CTHT_0003230 (26S proteasome regulatory subunit-like protein) in Chaetomium thermophilum [G0RZK0]

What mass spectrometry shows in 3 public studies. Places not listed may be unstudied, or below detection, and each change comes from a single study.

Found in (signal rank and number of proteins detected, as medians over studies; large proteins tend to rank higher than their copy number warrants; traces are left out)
cultured cells  #1200 of 5000 (1 study)
mycelium  #1700 of 3700 (1 study)

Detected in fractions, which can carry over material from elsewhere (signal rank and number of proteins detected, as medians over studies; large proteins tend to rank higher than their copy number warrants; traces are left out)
cultured cells, high-molecular-weight SEC fractions  #200 of 3000 (1 study)